**sno Protein strawberry notch, Drosophila melanogaster [A8JUV0]**

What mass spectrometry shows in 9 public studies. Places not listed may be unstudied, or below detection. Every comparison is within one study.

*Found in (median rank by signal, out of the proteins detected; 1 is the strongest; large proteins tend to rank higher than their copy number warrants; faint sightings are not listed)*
• S2R+ cells; rank 1700 of 4200 (1 study)
• testis; rank 2300 of 5700 (1 study)
• prepupa; rank 3300 of 6900 (1 study)
• larva; rank 3200 of 5000 (1 study)
• head; rank 3400 of 5300 (1 study)

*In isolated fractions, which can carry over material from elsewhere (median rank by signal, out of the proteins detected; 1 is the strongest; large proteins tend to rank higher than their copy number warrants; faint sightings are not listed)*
• S2 cells, lipid droplets; rank 800 of 4100 (1 study)
• L2-4 cells, final pellet; rank 820 of 3300 (1 study)

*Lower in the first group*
• dissected guts of adult male Drosophila melanogaster; P. entomophila infection (16 h) vs uninfected: 1.8× (n=5)

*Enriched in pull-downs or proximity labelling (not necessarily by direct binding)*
• anti-FLAG pull-downs from nuclear extracts of Drosophila S2 cells; FLAG-dIntS13 wild-type pull-down vs naive cells pull-down: quantified only in dIntS13 wild type (n=3)
• nuclear extracts of Drosophila S2 cells; hangover-GFP anti-GFP IP vs untagged control anti-GFP IP: 8× (n=3)